## HOMER1 (Homer protein homolog 1), Bos taurus [Q2KJ56]

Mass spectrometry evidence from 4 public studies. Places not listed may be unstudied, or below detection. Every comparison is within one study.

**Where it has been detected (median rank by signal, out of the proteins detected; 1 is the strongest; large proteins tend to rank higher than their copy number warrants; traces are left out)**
• skeletal muscle  rank 420 of 940 (1 study)
• cerebral cortex  rank 680 of 1200 (1 study)
• kidney  rank 3400 of 5200 (1 study)

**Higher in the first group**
• conventional differentiation medium vs undifferentiated myoblasts in myoblast medium — primary bovine myoblast lines derived from skeletal muscle and expanded in culture — 2.1x (n=2)